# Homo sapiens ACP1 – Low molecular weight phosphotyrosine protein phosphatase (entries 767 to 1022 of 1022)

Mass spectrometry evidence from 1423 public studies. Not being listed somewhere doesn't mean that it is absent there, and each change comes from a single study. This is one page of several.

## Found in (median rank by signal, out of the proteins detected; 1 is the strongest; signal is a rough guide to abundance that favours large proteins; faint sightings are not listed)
• RH36 cells — no. 2200 of 4300 (1 study)
• SU-DIPGXIII cells — no. 1700 of 2600 (1 study)
• temporal cortex — no. 2300 of 4800 (2 studies, 2300 to 2400)
• Hs 578T cells — no. 2500 of 5600 (2 studies, 2400 to 2600)
• Huh7 cells (Homo sapiens with SARS coronavirus) — no. 2700 of 6500 (1 study)
• patient-derived tumoroids — no. 2700 of 6600 (1 study)
• tumor — no. 2600 of 6200 (1 study)
• astrocytes (Homo sapiens with Human immunodeficiency virus 1 with Severe acute respiratory syndrome coronavirus 2) — no. 2500 of 5600 (1 study)
• cultured breast cell line — no. 2800 of 6900 (1 study)
• mammary epithelial and breast cancer cell lines — no. 2200 of 4300 (1 study)
• urothelial tumoroids — no. 2100 of 3800 (1 study)
• H4 cells — no. 2400 of 5100 (1 study)
• glioblastoma stem cells — no. 2000 of 3400 (1 study)
• bone marrow stromal stem cells — no. 2100 of 3700 (1 study)
• Huh7 cells (Homo sapiens with MERS coronavirus) — no. 2900 of 6900 (1 study)
• kidney tubular epithelial cells — no. 3300 of 9200 (1 study)
• SW1990 cells — no. 2900 of 7000 (1 study)
• fibroblasts — no. 2900 of 6800 (5 studies, 530 to 4500)
• LNCaP AI cells — no. 2900 of 6700 (1 study)
• CuFi-5 cells — no. 2100 of 3700 (1 study)
• iPSC-derived retinal pigment epithelium — no. 3100 of 7600 (1 study)
• PEO1 cells — no. 2900 of 6300 (1 study)
• D283 Med cells — no. 3500 of 9600 (1 study)
• prostate tumor orthograft (Homo sapiens with Mus musculus) — no. 2000 of 3000 (1 study)
• C-28/I2 cells — no. 2300 of 3800 (1 study)
• placental villi — no. 2100 of 3200 (1 study)
• placental villi (Homo sapiens with Zika virus) — no. 2100 of 3200 (1 study)
• metastatic pancreatic ductal adenocarcinoma tumor — no. 3100 of 7000 (1 study)
• BT-549 cells — no. 2900 of 5900 (4 studies, 1100 to 3500)
• UPMD2 cells — no. 2100 of 3200 (1 study)
• SU.86.86 cells — no. 3300 of 7900 (1 study)
• nasal mucosa — no. 2400 of 4000 (1 study)
• OCI-Ly1 cells — no. 3300 of 7900 (1 study)
• OV231 cells — no. 3200 of 7200 (1 study)
• HFFF-TERT fibroblasts (Homo sapiens with Human betaherpesvirus 5) — no. 3200 of 7000 (2 studies, 2700 to 3700)
• ovarian clear cell carcinoma cells — no. 3000 of 6100 (1 study)
• HEK293T cells (Homo sapiens with Severe acute respiratory syndrome coronavirus 2) — no. 2800 of 5200 (1 study)
• MCF7 and T47D cells — no. 3400 of 7400 (1 study)
• synovial membrane — no. 3300 of 7000 (1 study)
• HSMM-C3 cells — no. 2500 of 4100 (1 study)
• peripheral blood AML blasts — no. 2900 of 5500 (1 study)
• osteosarcoma cells — no. 3400 of 7100 (1 study)
• urothelial cells — no. 3500 of 7500 (1 study)
• urothelial cells (Homo sapiens with BK polyomavirus) — no. 3500 of 7500 (1 study)
• skin-derived mast cells — no. 2600 of 4100 (1 study)
• MEL202 R625G-DEG cells — no. 3700 of 7900 (1 study)
• hepatic stellate cells — no. 3300 of 6400 (1 study)
• epidermis of skin equivalent — no. 2500 of 3700 (1 study)
• HFFF2 cells — no. 3400 of 6700 (1 study)
• HFFF2 cells (Homo sapiens with Human betaherpesvirus 5) — no. 3600 of 6800 (1 study)
• 1BR3-hTERT cells — no. 3800 of 7400 (1 study)
• MDA-MB-231-LM2 cells — no. 3300 of 5600 (1 study)
• TIG-3 cells — no. 3700 of 6700 (1 study)
• liver spheroids — no. 3500 of 5900 (1 study)
• renal proximal tubular epithelial cells — no. 3900 of 7500 (1 study)
• renal proximal tubular epithelial cells (Homo sapiens with BK polyomavirus) — no. 4000 of 7500 (1 study)
• giant cell tumor of bone cells — no. 3900 of 7000 (1 study)
• osteoblasts — no. 4000 of 7100 (1 study)
• pleura — no. 3600 of 5500 (1 study)
• HCCLM3 cells — no. 3700 of 5800 (1 study)
• LM2 cells — no. 4300 of 7100 (1 study)
• N/TERT-1 keratinocytes — no. 4300 of 6900 (1 study)
• HFFF-TERT fibroblasts (Homo sapiens with human cytomegalovirus) — no. 3900 of 5800 (1 study)
• fibroblasts (Homo sapiens with Murine respirovirus) — no. 4500 of 7300 (1 study)
• proximal tubular epithelial cells — no. 4300 of 6400 (1 study)

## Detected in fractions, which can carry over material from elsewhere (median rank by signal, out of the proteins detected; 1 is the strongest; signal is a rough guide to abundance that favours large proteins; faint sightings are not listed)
• IMR-90 cells, insoluble fraction — no. 290 of 7300 (1 study)
• HEK293F cells, cytoplasm — no. 320 of 5700 (1 study)
• BLaER1 cells, chromatin — no. 390 of 4800 (1 study)
• substantia nigra, neuromelanin granules — no. 270 of 1800 (1 study)
• HD-MB03 cells, nucleus — no. 320 of 2200 (1 study)
• engineered vascular tissue, ECM-enriched extract (guanidine) — no. 640 of 7800 (1 study)
• blood, depleted of abundant proteins — no. 250 of 1100 (1 study)
• MCF7 cells, cytosol — no. 220 of 810 (1 study)
• stomach, ultrafiltrate below 10 kDa — no. 330 of 1700 (1 study)
• 16HBE14o- cells, microvesicles — no. 510 of 3800 (1 study)
• HEK293F cells, cytosol — no. 470 of 2900 (1 study)
• HepG2 cells, culture medium — no. 300 of 1100 (1 study)
• iPSC-derived motor neurons, synaptosomes — no. 530 of 3300 (1 study)
• apoptotic bodies, extracellular vesicles — no. 440 of 2200 (1 study)
• SW480 cells, culture medium — no. 570 of 3700 (2 studies, 550 to 590)
• colorectal cancer organoids, culture medium — no. 580 of 3700 (1 study)
• NGP cells, plasma membrane — no. 720 of 5500 (1 study)
• neuroblastoma tumoroids, culture medium — no. 340 of 1200 (1 study)
• HNSCC cell lines, culture medium — no. 540 of 3000 (1 study)
• seminal plasma, extracellular vesicles — no. 460 of 2200 (1 study)
• foreskin fibroblasts, cytoplasm — no. 750 of 5900 (1 study)
• JEG-3 cells, extracellular vesicles — no. 400 of 1600 (1 study)
• glioblastoma cells, culture medium — no. 470 of 2300 (1 study)
• HEK293 cells, culture medium — no. 500 of 2500 (1 study)
• iPSC-derived astrocytes, culture medium — no. 560 of 3100 (1 study)
• HEK293 cells, cytosol — no. 600 of 3500 (1 study)
• MDA-MB-468 cells, culture medium — no. 500 of 2400 (1 study)
• BEAS-2B cells, cytoplasm — no. 650 of 3800 (1 study)
• urine, extracellular vesicles — no. 500 of 2200 (2 studies, 370 to 640)
• engineered vascular tissue, soluble extract — no. 990 of 8100 (1 study)
• T128 cells, cell surface — no. 580 of 2800 (1 study)
• LS1034 cells, culture medium — no. 840 of 5700 (1 study)
• U2OS cells, nucleus — no. 630 of 3100 (1 study)
• JEG-3 cells, extracellular vesicles (Homo sapiens with Zika virus) — no. 460 of 1600 (1 study)
• amniotic fluid, extracellular vesicles — no. 660 of 3400 (1 study)
• LoVo cells, culture medium — no. 530 of 2100 (1 study)
• 16HBE14o- cells, microvesicles (Homo sapiens with Mycobacteroides abscessus) — no. 780 of 4500 (1 study)
• IMR-90 cells, soluble fraction — no. 980 of 7100 (1 study)
• brain microvascular endothelial cells, extracellular vesicles — no. 550 of 2200 (2 studies, 430 to 670)
• iPSC-derived astrocytes, extracellular vesicles — no. 710 of 3600 (1 study)
• COLO 205 cells, culture medium — no. 560 of 2200 (1 study)
• MDA-MB-231 cells, culture medium — no. 600 of 2500 (2 studies, 470 to 730)
• pancreatic ductal adenocarcinoma cells, secretome — no. 670 of 3100 (1 study)
• THP-1 cells, culture medium — no. 550 of 2000 (1 study)
• MDA-MB-231 cells, cytosol — no. 810 of 4200 (1 study)
• iPSC-derived astrocytes, extracellular vesicles (Homo sapiens with JC polyomavirus) — no. 760 of 3600 (1 study)
• AMO-1 cells, cell surface — no. 620 of 2400 (2 studies, 590 to 660)
• fetal cortex cerebroids, cellular CHAPS-soluble fraction — no. 710 of 2700 (1 study)
• HCT116 cells, cytoplasm — no. 780 of 3200 (1 study)
• HEK293 cells, soluble fraction — no. 900 of 4300 (1 study)
• pancreatic cancer cell lines, cell surface — no. 830 of 3600 (1 study)
• HEK293 cells, mitochondria — no. 1200 of 6900 (3 studies, 380 to 2100)
• HCT116 cells, culture medium — no. 680 of 2400 (1 study)
• MCF7 cells, extracellular vesicles — no. 730 of 2600 (1 study)
• neuroblastoma xenograft, plasma membrane — no. 950 of 4400 (1 study)
• Jurkat cells, extracellular vesicles — no. 970 of 4600 (1 study)
• naive pluripotent stem cells, chromatin — no. 1100 of 5600 (1 study)
• vascular smooth muscle cells, extracellular vesicles — no. 910 of 3900 (1 study)
• retina, lysis buffer extract — no. 1000 of 4400 (1 study)
• fibroblasts, cytosol (Homo sapiens with Murine respirovirus) — no. 1200 of 5900 (1 study)
• angular gyrus, sarkosyl-insoluble fraction — no. 990 of 4000 (1 study)
• fibroblasts, cytosol — no. 1200 of 6100 (1 study)
• HUVEC, culture medium — no. 880 of 3100 (1 study)
• blood plasma, depleted of abundant proteins — no. 880 of 3000 (3 studies, 590 to 960)
• SU-DHL-5 cells, chromatin — no. 940 of 3400 (1 study)
• iPSC-derived cortical neurons, insoluble fraction — no. 920 of 3200 (1 study)
• HEK293 cells, nucleoplasm — no. 970 of 3400 (1 study)
• LAPC-4 cells, extracellular vesicles — no. 1300 of 5600 (1 study)
• retina, RIPA buffer extract — no. 1300 of 4600 (1 study)
• iPSC-derived cardiac fibroblast matrix, decellularized extracellular matrix — no. 1500 of 5700 (1 study)
• A549 cells, early endosomes (Homo sapiens with Influenza A virus) — no. 2000 of 7400 (1 study)
• A549 cells, late endosomes (Homo sapiens with Influenza A virus) — no. 2000 of 7200 (1 study)

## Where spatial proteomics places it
• cytosol — U2OS cells, Flp-In 293 cells, HEK293 cells, SGBS adipocytes, SGBS preadipocytes, THP-1 cells, iNeurons, CFBE41o- cells, A549 cells

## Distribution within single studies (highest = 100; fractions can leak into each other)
• haematopoietic and lymphoid cancer cell lines 100, large intestine cancer cell lines 44, stomach cancer cell lines 41, liver cancer cell lines 38, down to biliary tract cancer cell lines 17
• MDA-MB-468 cells 100, HCC1599 cells 78, SUM185PE cells 77, HCC1937 cells 66, down to BT-549 cells 47
• EBV B lymphoblastoid cells cell surface 100, REH cells cell surface 58, KOPN-8 cells cell surface 55, SEM cells cell surface 55, down to SUP-B15 cells cell surface 16
• RS4;11 cells 100, NB4 cells 91, KG-1 cells 89, Mono-Mac-6 cells 85, down to UT-7 cells 47
• COR-L24 cells 100, TT cells 91, KYSE-270 cells 61, SU.86.86 cells 46
• embryonic stem cells 100, 2102Ep cells 81, foreskin fibroblasts 33
• NUGC cells 100, HFE cells 50, MKN cells 26
• stromal vascular fraction 100, white adipose tissue 90, adipocytes 46
• HepG2 cells 100, SNU-182 cells 94, PLC/PRF/5 cells 76, HuH-1 cells 69, down to HuH-6 cells 32
• Panc 10.05 cells 100, AsPC-1 cells 73, HPAC cells 60, PANC-1 cells 41, down to MIA PaCa-2 cells 33
• HepG2 cells 100, Jurkat cells 82, K562 cells 63, A549 cells 54, down to LNCaP cells 12
• HepG2 cells 100, SNU-182 cells 94, PLC/PRF/5 cells 76, HuH-1 cells 69, down to Huh-6 cells 32
• red blood cells 100, reticulocytes 45, bone marrow reticulocytes 22
• fractions of neural stem cells: cytosol 100, whole 99, nucleus 31

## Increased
• PeS-9 (4 µM, 48 h) vs DMSO vehicle, in human 22Rv1 prostate cancer cells: 1.6× (n=3)
• SARS-CoV-2 infection vs mock, in primary human brain astrocytes cultured from healthy cortical tissue: 1.4× (n=3)
• SARS-CoV-2 infection (24 h) vs mock, in human Calu-3 cells: 1.8× (n=3)
• 10 uM niclosamide vs DMSO, in human foreskin fibroblasts (HFF): quantified only in Niclosamide 10 (n=3, technical repeats)
• 5 µM FRB56 vs untreated, in patient-derived GNS166 glioma stem cells cultured as adherent neural stem cell cultures: 1.5× (n=4)
• CSC-enriched spheroids in serum-free 3D culture vs adherent parental cells in serum-containing medium, in human HCT116 colorectal cancer cells: 3.1× (n=3)
• YME1L siRNA vs control siRNA, in wild type, in mitochondria isolated from human HEK293 cells: 1.6× (n=3)
• hypoxia (1% O2, 1 week) vs normoxia (21% O2), in human HEK293 wild-type cells: 1.5× (n=3)
• TSPAN2 overexpression vs CD63 overexpression, in extracellular vesicles from human HEK-293T cells: 1.7× (n=3)
• HNF4A DNA-binding domain deletion vs wild type, at day 16, in immature hepatocytes (day 16 of differentiation) derived from human embryonic stem cells: 1.8× (n=4)
• day 7 vs day 0 of differentiation, in human imBMEP-A immortalized bone marrow erythroid progenitor cells: 1.7× (n=8)
• day 6 vs day 0 of neuronal differentiation, in H9 human embryonic stem cells differentiating into induced neurons by NGN2 induction: 1.3× (n=2)
• day 8 vs day 0 of neuronal differentiation, in H9 human embryonic stem cells differentiating into induced neurons by NGN2 induction: 1.3× (n=2)
• day 10 vs day 0 of neuronal differentiation, in H9 human embryonic stem cells differentiating into induced neurons by NGN2 induction: 1.4× (n=2)
• day 12 vs day 0 of neuronal differentiation, in H9 human embryonic stem cells differentiating into induced neurons by NGN2 induction: 1.4× (n=2)
• iPSC 201B7 vs parental dermal fibroblasts, in human induced pluripotent stem cells 201B7 vs human dermal fibroblasts HDF1388 in culture: 1.6× (n=3)
• day 1 vs day 0 of doxycycline-induced NGN3 differentiation, in human NGN3-inducible iPSC-derived neurons (NGN3m line) differentiated in culture: 1.5× (n=3)
• day 3 vs day 0 of doxycycline-induced NGN3 differentiation, in human NGN3-inducible iPSC-derived neurons (NGN3m line) differentiated in culture: 1.5× (n=3)
• RUNX1 depletion vs control, in RNA-crosslinked protein interphase (OOPS) from human KU812 cells: 1.9× (n=3)
• day 21 neural stem cells vs day 0 iPSCs, in 3D neural stem cell spheroids derived from human SBAD2 iPSCs by neural induction vs human SBAD2 induced pluripotent stem cells: 1.9× (n=5)
• acinar cell carcinoma vs normal, in formalin-fixed paraffin-embedded pancreas tissue from people: 1.7× (n=9)
• pancreatoblastoma vs normal, in formalin-fixed paraffin-embedded pancreas tissue from people: 1.7× (n=9)
• STAU1 knockdown vs control, in human RD embryonal rhabdomyosarcoma cells: 1.5× (n=3)
• erythrocytes vs circulating reticulocytes, in human erythrocytes isolated from peripheral blood vs human circulating reticulocytes isolated from peripheral blood: 2.2× (n=4)
• 10 µM TBBPS vs DMSO (8 days), in in vitro differentiated human SGBS adipocytes: 1.5× (n=4)
• differentiated vs undifferentiated, wild type, in human SH-SY5Y neuroblastoma cells: 1.6× (n=3)
• ST8Sia2 siRNA silencing vs transfection reagent alone, both infected with T. cruzi, in human SH-SY5Y neuroblastoma cells infected with Trypanosoma cruzi: 1.8× (n=3)
• periprosthetic joint infection vs non-infectious arthroplasty failure, in sonicate fluid from arthroplasty components removed at revision surgery from people: 1.7× (n=24)
• 8 days vs 0 min of differentiation, in human pluripotent stem cells differentiating into cerebral organoids: 1.4× (n=4)
• MZ1-resistant vs parental, in human SUM159 breast cancer cells: 2.2× (n=4)
• semantic dementia vs non-demented controls, in laser-microdissected grey matter of temporal cortex from human post-mortem brain: 1.5× (n=22)
• early-onset Alzheimer's disease vs age-matched cognitively unimpaired younger controls, in post-mortem middle temporal lobe grey matter from human donors: 1.9× (n=11)
• temozolomide for 6 days vs untreated, in human U251 glioblastoma cells under continuous temozolomide treatment: 1.5× (n=5)
• U266 EVs vs MM.1s EVs, in extracellular vesicles from human U266 multiple myeloma cells vs extracellular vesicles from human MM.1s multiple myeloma cells: 3.3× (n=3)
• H2O2 (20 min) vs untreated, in chromatin fraction of human U2OS cells: 2.4× (n=4)
• reconditioning with whole blood vs decellularized, in tissue-engineered human veins: 3.5× (n=15)

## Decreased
• osteogenic induction for 14 days vs growth medium (day 0), mock control cells, in human ASC/TERT1 adipose-derived mesenchymal stem cells carrying an empty vector: 1.6× (n=3)
• bone marrow (immature) reticulocytes vs circulating reticulocytes, in human bone marrow reticulocytes vs human circulating reticulocytes isolated from peripheral blood: 2.1× (n=4)
• 60 days of differentiation vs undifferentiated stem cells, in human neocortex-derived neuroepithelial stem cell cultures: 1.6× (n=3)
• MG132 vs DMSO in complete medium, in human HEK293T cells: 1.5× (n=4)
• MG132 (from 2 h after infection) vs no MG132, in vaccinia virus infection at 12 h, in human HFFF-TERT fibroblasts: 1.4× (n=3)
• PHLDA1 silencing vs control shRNA, in human IMR-32 neuroblastoma cells stably transduced with shRNA lentivirus: 2.1× (n=5)
• day 7 of differentiation vs day 0 iPSCs, in human Ff-I01 iPSCs differentiated into hepatocyte-like cells in 2D culture: 2.1× (n=3)
• day 9 of differentiation vs day 0 iPSCs, in human Ff-I01 iPSCs differentiated into hepatocyte-like cells in 2D culture: 1.9× (n=3)
• day 11 of differentiation vs day 0 iPSCs, in human Ff-I01 iPSCs differentiated into hepatocyte-like cells in 2D culture: 2.2× (n=3)
• day 13 of differentiation vs day 0 iPSCs, in human Ff-I01 iPSCs differentiated into hepatocyte-like cells in 2D culture: 2.2× (n=3); this study has 2 more such comparisons
• chronic BRAF-inhibitor resistant vs parental, both DMSO-treated, in human K029A melanoma cells: 1.4× (n=3)
• LNCaP prostate cancer cells vs benign RWPE-1 cells, both in MEM, in human LNCaP prostate cancer cells vs human RWPE-1 benign prostate epithelial cells: 1.6× (n=3)
• co-culture with neural progenitor cells vs spheroids alone, in human MCF-7 breast cancer cells FACS-sorted from 3D spheroids: 2.5× (n=4)
• MDA-MB-231 triple-negative breast cancer cells vs non-tumorigenic MCF-10A cells, in human MDA-MB-231 breast cancer cells vs human MCF-10A breast epithelial cells: 1.6× (n=9)
• 5 uM brequinar (24 h) vs DMSO, in human PaTu-8902 pancreatic cancer cells: 1.3× (n=3)
• 500 nM brequinar (7 days) vs DMSO, in human PaTu-8902 pancreatic cancer cells: 1.6× (n=3)
• METTL1 knockout vs control, in human prostate cancer cell line clones edited with CRISPR-Cas9: 2.4× (n=8)
• day 18 vs day 0 of neuronal induction, 3D culture, in human ReNcell neural stem cells differentiated into neurons: 1.4× (n=2)
• FT671 vs DMSO, undifferentiated, in human SH-SY5Y neuroblastoma cells: 1.5× (n=3)
• retinoic acid in 10% FBS for 6 days vs undifferentiated, in human SH-SY5Y neuroblastoma cells: 2× (n=3)
• retinoic acid then retinoic acid plus TPA in 10% FBS for 6 days vs undifferentiated, in human SH-SY5Y neuroblastoma cells: 1.9× (n=3)
• retinoic acid in 3% FBS for 6 days vs undifferentiated, in human SH-SY5Y neuroblastoma cells: 1.6× (n=3)
• PIK3R2 siRNA vs nonspecific siRNA, in human SKOV3 ovarian cancer cells: 1.5× (n=3)
• 500 nM decitabine vs untreated, in human SKOV3-IP1 ovarian cancer cells: 2.2× (n=3)
• SW620 vs SW480 cells, in human SW620 colorectal adenocarcinoma cells vs human SW480 colorectal adenocarcinoma cells: 1.3× (n=3)

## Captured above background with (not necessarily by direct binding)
• FLAG-AK2 pull-down vs empty vector pull-down, both SDA crosslinked in cells, in anti-FLAG pull-downs from human 293 cells transfected with FLAG-AK2 vs anti-FLAG pull-downs from human 293 cells transfected with empty vector: 2.2× (n=3)
• V5-ATXN1 pull-down vs V5-EGFP pull-down, both after IFNα, in anti-V5 pull-downs from human A549 cells expressing doxycycline-induced V5-tagged proteins: quantified only in ATXN1 IFN (n=2)
• RP11-433J24.5 microprotein pull-down vs FLAG control, in anti-FLAG pull-downs from human cells expressing FLAG-tagged constructs: quantified only in RP11-433J24.5 bait (n=3)
• RBM42-APEX2 pull-down vs parental control without APEX2, both etoposide-treated, in streptavidin pull-downs of biotinylated nuclear proteins from human HCT116 cells: 2.2× (n=3)
• MTS-APEX2 labelling pull-down vs negative control, in streptavidin pull-downs of biotin-labelled proteins from human HEK293 cells expressing mitochondrial matrix-targeted APEX2: quantified only in MTS-APEX2 (n=3)
• GFP-Scribble pull-down vs GFP alone, in anti-GFP pull-downs from human HEK293 cells transfected with GFP or GFP-Scribble: quantified only in GFP-Scribble (n=3)
• FAM134C homodimer pull-down vs Venus fragments alone, in anti-GFP pull-downs from human HEK293T cells transiently expressing split-Venus fragments: quantified only in FAM134C homodimer (n=3)
• HA-NS1 (F103/M106, G184) pull-down vs untransfected control, in anti-HA pull-downs from human HEK293T cells: 5.1× (n=4)
• Flag-p62 pull-down vs empty vector pull-down, in anti-Flag pull-downs from human HEK293T cells: 5.2× (n=3)
• MCP-HSF1-VIRF2 pull-down vs unfused MCP pull-down, in anti-FLAG pull-downs from human HEK293T cells expressing dCas9 and a CXCR4-targeting gRNA: 2.3× (n=4)
• MCP-VIRF2-HSF1 pull-down vs unfused MCP pull-down, in anti-FLAG pull-downs from human HEK293T cells expressing dCas9 and a CXCR4-targeting gRNA: 2.3× (n=4)
• MCP-MLLx3-HSF1 pull-down vs unfused MCP pull-down, in anti-FLAG pull-downs from human HEK293T cells expressing dCas9 and a CXCR4-targeting gRNA: 2.4× (n=4)
• MCP-HSF1-BEL1 pull-down vs unfused MCP pull-down, in anti-FLAG pull-downs from human HEK293T cells expressing dCas9 and a CXCR4-targeting gRNA: 3.9× (n=4)
• MYB ChIP vs IgG ChIP, both DMSO-treated, in ChIP pull-downs of crosslinked chromatin from human Jurkat cells: 3.6× (n=4)
• MYB ChIP vs IgG ChIP, both dTAG-treated, in ChIP pull-downs of crosslinked chromatin from human Jurkat cells: 2.9× (n=4)
• STAT1-TurboID vs TurboID-GFP, no IFN-α2, in streptavidin pull-downs of biotinylated proteins from human MRC-5/hTERT lung fibroblasts expressing TurboID fusions: quantified only in STAT1 0 min (n=3)
• STAT1-TurboID vs TurboID-GFP, both with IFN-α2 for 20 min, in streptavidin pull-downs of biotinylated proteins from human MRC-5/hTERT lung fibroblasts expressing TurboID fusions: quantified only in STAT1 20 min (n=3)
• NS2A BioID vs negative control, in BioID proximity-labelled proteins from human T-REx HEK293 cells: 11× (n=3)
• NS4B BioID vs negative control, in BioID proximity-labelled proteins from human T-REx HEK293 cells: 5.7× (n=4)
• GFP-FAM111A wild type with doxycycline vs no doxycycline, in GFP-Trap pull-downs from human U2OS cells with doxycycline-inducible GFP-FAM111 constructs: 2.2× (n=3)
• TRF2 ChIP vs IgG ChIP, in anti-telomere-factor ChIP pull-downs of crosslinked chromatin from human U2OS cells: 3.3× (n=4)
• AR pull-down vs normal rabbit serum control pull-down, both with DHT for 2 h, in RIME chromatin pull-downs from human VCaP cells: 6× (n=3)

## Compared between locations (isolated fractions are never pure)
• embryonal carcinoma cells vs foreskin fibroblasts, in Homo sapiens: 2.6× higher (n=3)
• primary adipocytes vs stromal vascular fraction, in Homo sapiens: 2.2× lower (n=7)
• density fraction 4 (endo-lysosomal-enriched EVs) vs fraction 1 (plasma membrane-enriched EVs), in extracellular vesicles isolated by density gradient from postmortem brain tissue of individuals with Alzheimer's disease: 2× lower (n=8)
• density fraction 8 vs fraction 1, in extracellular vesicles isolated by density gradient from postmortem brain tissue of individuals with Alzheimer's disease: 2.1× lower (n=5)
• nucleus vs cytosol, resting cells, in Homo sapiens CD4+ T cells: 5× lower (n=3)
• membrane/organelle fraction vs cytosol, resting cells, in Homo sapiens CD4+ T cells: 2.9× lower (n=3)
• isolated cerebral vessels vs bulk cortical tissue, in cortical brain tissue of healthy adult humans: 3.3× lower (n=4)
• nucleus vs cytoplasm in mock-infected cells, in Homo sapiens cultured cells: 8.4× lower (n=4)
• embryonic stem cells vs foreskin fibroblasts, in Homo sapiens: 3.1× higher (n=3)
• fibroblastic foci vs IPF alveoli, in laser-capture microdissected formalin-fixed lung tissue from humans: 1.5× lower (n=12)
• foreskin fibroblasts vs H9 embryonic stem cells, in Homo sapiens: 1.4× lower (n=3)
• foreskin fibroblasts vs HS980 embryonic stem cells, in Homo sapiens: 1.3× lower (n=3)
• nuclear fraction vs cytoplasmic fraction, in Homo sapiens HEK293F cells: 7.4× lower (n=4)
• microsomes vs cell lysate, in human HEK293T cells expressing cleavable epitope-tagged REEP5: 1.4× lower (n=3)
• hepatic stellate cells vs hepatocytes, in Homo sapiens: 5× lower (n=3)
• HepG2 cells vs PH5CH hepatocytes, in Homo sapiens: 2.7× higher (n=3)
• Huh-7 Lunet hepatoma cells vs HEK293 cells, in Homo sapiens: 1.6× lower (n=4)
• nucleus vs whole cell input, in human neural stem cells: 2.7× lower (n=4)
• nucleus vs cytosol, in human neural stem cells: 3× lower (n=4)
• PC3 vs 22RV1 cells, both vehicle controls in full medium, in Homo sapiens: 1.8× lower (n=2)
• skull vs pelvis, in Homo sapiens: 1.6× higher (n=15)